Sus scrofa UBX domain protein 1 (UBXN1) [A0A287AZM3]

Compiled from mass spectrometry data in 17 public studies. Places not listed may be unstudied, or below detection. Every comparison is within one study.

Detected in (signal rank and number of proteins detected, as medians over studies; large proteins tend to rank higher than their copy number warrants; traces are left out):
* fermented sausage (Sus scrofa with Lactococcus lactis) | rank 690 of 1900 (1 study)
* heart left ventricle | rank 1100 of 3500 (1 study)
* skeletal muscle | rank 1200 of 3000 (1 study)
* pancreatic ductal organoids | rank 2000 of 8300 (1 study)
* lung | rank 1900 of 6100 (1 study)
* left ventricle | rank 1700 of 5000 (1 study)
* liver | rank 1900 of 5600 (1 study)
* left atrium | rank 2000 of 5200 (1 study)
* right atrium | rank 2000 of 5200 (1 study)
* pancreas | rank 2400 of 6900 (1 study)
* endometrium | rank 2100 of 5100 (1 study)
* right ventricle | rank 2100 of 5000 (1 study)
* longissimus dorsi muscle | rank 2100 of 5100 (1 study)
* granulosa cells | rank 2000 of 4300 (1 study)
* lung lower lobe | rank 1700 of 3200 (1 study)
* peripheral blood mononuclear cells | rank 1700 of 2800 (1 study)
* lung | rank 2300 of 4600 (1 study)
* kidney | rank 2100 of 3300 (1 study)
* lung upper lobe | rank 2000 of 2900 (1 study)
* cerebral cortex | rank 2600 of 4600 (1 study)
* pituitary gland | rank 4200 of 6400 (1 study)

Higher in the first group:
* longissimus dorsi muscle of large-body Lijiang pigs; 6 months vs 0 months old, large-body Lijiang pigs: 2.7-fold (n=3)
* longissimus dorsi muscle of small-body Lijiang pigs; 6 months vs 0 months old, small-body Lijiang pigs: 2.7-fold (n=3)